Title: PITPNM1 (Membrane-associated phosphatidylinositol transfer protein 1), Homo sapiens [O00562] (entries 1 to 158 of 317)

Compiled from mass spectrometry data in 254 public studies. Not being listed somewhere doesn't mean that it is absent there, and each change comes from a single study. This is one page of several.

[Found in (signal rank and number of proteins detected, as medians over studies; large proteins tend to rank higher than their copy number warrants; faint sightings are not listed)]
- EBC-1 cells: rank 600 of 7100 (1 study)
- differentiated neurons: rank 700 of 3200 (1 study)
- retina: rank 840 of 4100 (2 studies, 540 to 1100)
- NCI-H1975 cells: rank 1200 of 7900 (1 study)
- AGS cells: rank 1000 of 5200 (2 studies, 870 to 1200)
- OV81.2 cells: rank 1300 of 7200 (1 study)
- Purkinje cells: rank 1000 of 3400 (1 study)
- NCI-H2030 cells: rank 1600 of 7900 (1 study)
- proximal tubular epithelial cells: rank 1600 of 6400 (1 study)
- A549-ACE2 cells (Homo sapiens with Severe acute respiratory syndrome-related coronavirus): rank 1500 of 5700 (1 study)
- prefrontal cortex: rank 1900 of 8500 (1 study)
- hippocampal graft (Homo sapiens with Mus musculus): rank 1900 of 7600 (1 study)
- NCI-H292 cells: rank 1700 of 6000 (1 study)
- ovarian clear cell carcinoma cells: rank 1700 of 6100 (1 study)
- glioblastoma: rank 2200 of 8300 (2 studies, 500 to 3900)
- mature monocyte-derived dendritic cells (Homo sapiens with human herpesvirus 2): rank 1500 of 3800 (1 study)
- OV231 cells: rank 2100 of 7200 (1 study)
- vertebra bone marrow: rank 1800 of 5400 (1 study)
- skeletal muscle fibers: rank 1400 of 3200 (1 study)
- white matter: rank 2100 of 6900 (1 study)
- PSN1 cells: rank 2400 of 8900 (1 study)
- LX-2 cells: rank 2300 of 7300 (2 studies, 370 to 4200)
- pancreatic islets: rank 2300 of 6900 (1 study)
- CA1 region of hippocampus: rank 2000 of 5300 (1 study)
- iPSC-derived neuronal cells: rank 2400 of 7600 (1 study)
- SK-MEL-147 cells: rank 2500 of 8000 (1 study)
- iPSC-derived neurons: rank 2300 of 6900 (3 studies, 1700 to 4500)
- KURAMOCHI cells: rank 2000 of 5100 (1 study)
- brainstem organoids: rank 1600 of 3000 (1 study)
- cerebellum: rank 1800 of 3700 (3 studies, 1700 to 2400)
- iPSC-derived cortical neurons: rank 2200 of 5500 (2 studies, 680 to 3700)
- BT12 cells: rank 1400 of 2400 (1 study)
- adrenal gland: rank 2400 of 6300 (1 study)
- RCC4 cells: rank 2400 of 6300 (1 study)
- entorhinal cortex: rank 2200 of 4800 (1 study)
- intestinal organoid monolayers (Homo sapiens with microbial community): rank 2500 of 6300 (1 study)
- D283 Med cells: rank 3100 of 9600 (1 study)
- OVCAR-3 cells: rank 3000 of 8700 (2 studies, 1200 to 4700)
- cortical organoids: rank 2400 of 5400 (2 studies, 2000 to 2800)
- substantia nigra: rank 2300 of 5000 (2 studies, 2000 to 2700)
- embryoid bodies: rank 3100 of 9000 (1 study)
- iPSC-derived dopaminergic neurons: rank 3100 of 8800 (1 study)
- pancreatic neuroendocrine neoplasm: rank 2800 of 7000 (1 study)
- mature monocyte-derived dendritic cells: rank 2100 of 3800 (1 study)
- brain organoids (Homo sapiens with Oropouche virus): rank 2400 of 5200 (1 study)
- dental pulp stem cells: rank 2200 of 4400 (1 study)
- 22Rv1 cells: rank 2900 of 7300 (1 study)
- brain: rank 2100 of 3700 (2 studies, 1800 to 2300)
- SK-OV-3 cells: rank 2400 of 4900 (2 studies, 2300 to 2500)
- bronchoalveolar lavage fluid: rank 2400 of 4600 (1 study)
- hCMEC/D3 cells: rank 2000 of 3200 (1 study)
- blood neutrophils: rank 2300 of 4200 (4 studies, 800 to 2700)
- monocyte-derived mature dendritic cells (Homo sapiens with Human alphaherpesvirus 2): rank 2200 of 3900 (1 study)
- renal proximal tubular epithelial cells: rank 3100 of 7500 (1 study)
- kidney tubular epithelial cells: rank 3400 of 9200 (1 study)
- monocyte-derived mature dendritic cells (Homo sapiens with Human alphaherpesvirus 1): rank 2200 of 3900 (1 study)
- renal proximal tubular epithelial cells (Homo sapiens with BK polyomavirus): rank 3100 of 7500 (1 study)
- SNU-387 cells: rank 2800 of 6300 (2 studies, 2800 to 2900)
- Huh7 cells: rank 3600 of 9800 (3 studies, 3100 to 4600)
- induced neurons: rank 3400 of 8700 (2 studies, 2500 to 4300)
- peripheral blood mononuclear cells: rank 2800 of 5900 (3 studies, 2100 to 3300)
- neutrophils: rank 2100 of 3200 (3 studies, 1300 to 3100)
- OVCAR-8 cells: rank 3000 of 6300 (2 studies, 1400 to 4500)
- Caco-2 cells (Homo sapiens with Severe acute respiratory syndrome coronavirus 2): rank 2700 of 5200 (1 study)
- cultured cancer cells: rank 3400 of 8300 (1 study)
- foreskin fibroblasts: rank 3600 of 9000 (1 study)
- memory T cells: rank 2900 of 5500 (1 study)
- temporal cortex: rank 2700 of 4800 (2 studies, 2200 to 3200)
- iPSC-derived microglia: rank 3200 of 6700 (2 studies, 2900 to 3500)
- lentoid bodies: rank 3700 of 8700 (1 study)
- nasal epithelium ALI culture: rank 2600 of 4300 (1 study)
- mature monocyte-derived dendritic cells (Homo sapiens with human herpesvirus 1): rank 2400 of 3800 (1 study)
- kidney tubules: rank 2800 of 5000 (1 study)
- A549-hACE2 cells: rank 3300 of 6700 (1 study)
- CaOV3 cells: rank 2800 of 5000 (1 study)
- thoracic aorta: rank 3300 of 6800 (1 study)
- nasal epithelium ALI culture (Homo sapiens with Severe acute respiratory syndrome coronavirus 2): rank 2600 of 4300 (1 study)
- A549-hACE2 cells (Homo sapiens with Severe acute respiratory syndrome coronavirus 2): rank 3300 of 6700 (1 study)
- iPSC-derived neural cells: rank 3700 of 8300 (1 study)
- Jurkat cells: rank 3600 of 7900 (2 studies, 3300 to 4000)
- ARPE-19 cells: rank 3700 of 8300 (1 study)
- mesenchymal stem cells: rank 3400 of 6800 (1 study)
- hippocampus: rank 2900 of 5000 (2 studies, 2700 to 3200)
- monocyte-derived mature dendritic cells: rank 2600 of 3900 (1 study)
- BLM cells: rank 3700 of 7700 (1 study)
- perirhinal cortex: rank 2900 of 4900 (1 study)
- cerebral organoids: rank 3700 of 7500 (3 studies, 2700 to 4100)
- A549 cells (Homo sapiens with Influenza A virus): rank 4000 of 8800 (2 studies, 2400 to 5500)
- iPSC-derived cardiomyocytes: rank 4000 of 8800 (2 studies, 1800 to 6100)
- CD8+ CAR-T cells: rank 3400 of 6400 (1 study)
- ovarian carcinoma: rank 2900 of 4400 (1 study)
- N/TERT-1 keratinocytes: rank 3600 of 6900 (1 study)
- fibroblasts (Homo sapiens with Murine respirovirus): rank 3700 of 7300 (1 study)
- T2 cells: rank 3000 of 4700 (1 study)
- JHOC-5 cells: rank 3100 of 5100 (1 study)
- BT-20 cells: rank 3900 of 8100 (1 study)
- iPSC-derived astrocytes: rank 3600 of 6800 (2 studies, 3000 to 4200)
- LPS141 cells: rank 4000 of 8200 (1 study)
- U-87 MG cells: rank 3800 of 7400 (3 studies, 1800 to 4200)
- A431 cells: rank 4000 of 7900 (1 study)
- breast tumor: rank 2900 of 4100 (1 study)
- OVSAHO cells: rank 3200 of 5000 (1 study)
- iPSC-derived midbrain dopaminergic neurons: rank 3700 of 6800 (2 studies, 3400 to 4000)
- medulloblastoma: rank 4100 of 8200 (1 study)
- K562 cells: rank 3900 of 7500 (1 study)
- pelvis bone marrow: rank 3400 of 5500 (1 study)
- kidney cortex: rank 3600 of 6200 (1 study)
- lung adenocarcinoma cells: rank 3800 of 7100 (2 studies, 3500 to 4200)
- medulloblastoma tumor: rank 4100 of 8300 (1 study)
- HMy2.C1R cells: rank 4000 of 7700 (1 study)
- IGROV1 cells: rank 3300 of 5200 (1 study)
- iPSC-derived cardioids: rank 3100 of 4600 (1 study)
- cerebral cortex: rank 3400 of 5500 (4 studies, 2100 to 3800)
- LS180 cells: rank 4800 of 11000 (1 study)
- NCI-H929 cells: rank 4300 of 8500 (1 study)
- KCNR cells: rank 4300 of 8700 (1 study)
- RC-K8 cells: rank 4100 of 7800 (1 study)
- CD4+CCR6+ T cells: rank 3300 of 5000 (1 study)
- urothelial cells (Homo sapiens with BK polyomavirus): rank 4000 of 7500 (1 study)
- CD4+ T cells: rank 4100 of 7700 (2 studies, 3500 to 4800)
- SW1990 cells: rank 3900 of 7000 (1 study)
- urothelial cells: rank 4100 of 7500 (1 study)
- KBM-7 cells: rank 4100 of 7500 (1 study)
- lung: rank 4700 of 9800 (2 studies, 3700 to 5700)
- jejunal enterocytes: rank 3800 of 6200 (1 study)
- naive T cells: rank 3500 of 5400 (1 study)
- MD55A3 cells: rank 4200 of 7700 (1 study)
- HL-60 cells: rank 3600 of 5600 (2 studies, 3600 to 3700)
- AsPC-1 cells: rank 4000 of 6700 (1 study)
- fibroblasts: rank 4100 of 7000 (2 studies, 3600 to 4600)
- PC-3 cells: rank 4700 of 9000 (1 study)
- HaCaT cells: rank 4700 of 9000 (2 studies, 4300 to 5100)
- MIA PaCa-2 cells: rank 4100 of 7000 (1 study)
- CD4+ CAR-T cells: rank 3500 of 5100 (1 study)
- intestinal epithelial cell monolayers: rank 3700 of 5500 (1 study)
- induced pluripotent stem cells: rank 4500 of 8000 (2 studies, 4400 to 4500)
- A549 cells: rank 4300 of 7500 (7 studies, 3400 to 5700)
- metastatic pancreatic ductal adenocarcinoma tumor: rank 4200 of 7000 (1 study)
- T cells: rank 3600 of 5100 (1 study)
- SCaBER cells: rank 3700 of 5400 (1 study)
- esophagus: rank 3900 of 6000 (1 study)
- exocrine pancreas: rank 4100 of 6700 (1 study)
- granulosa cells: rank 3800 of 5700 (1 study)
- colon organoids: rank 4400 of 7400 (1 study)
- tumor: rank 4100 of 6200 (1 study)
- MDA-MB-231 cells: rank 5000 of 9400 (3 studies, 3100 to 5400)
- MCF10A cells: rank 4700 of 8400 (2 studies, 4300 to 5100)
- kidney tubulointerstitium: rank 4300 of 6800 (1 study)
- colorectal tumor: rank 5200 of 10000 (1 study)
- cultured breast cell line: rank 4300 of 6900 (1 study)
- patient-derived tumoroids: rank 4200 of 6600 (1 study)
- melanoma: rank 4500 of 7300 (1 study)
- U2OS cells: rank 4800 of 8300 (2 studies, 4400 to 5100)
- HCT116 cells: rank 4900 of 8700 (2 studies, 4200 to 5600)
- SKOV3-IP1 cells: rank 4200 of 6300 (1 study)
- midbrain organoids: rank 4200 of 6300 (1 study)
- neurons: rank 4000 of 5800 (1 study)
- Hs 578T cells: rank 4000 of 5800 (1 study)